Danio rerio necap2 (Adaptin ear-binding coat-associated protein 2)

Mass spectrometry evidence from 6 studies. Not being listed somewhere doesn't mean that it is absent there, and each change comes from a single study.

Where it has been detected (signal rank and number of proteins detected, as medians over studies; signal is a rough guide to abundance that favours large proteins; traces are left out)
* liver | rank 1100 of 5200 (1 study)
* PAC2 cells | rank 1500 of 6400 (1 study)
* atrium | rank 1900 of 5300 (1 study)
* ventricle | rank 1900 of 5000 (1 study)
* endothelial cells | rank 1300 of 2000 (1 study)
* sperm | rank 2600 of 4700 (1 study)
* larval trunk | rank 3900 of 5700 (1 study)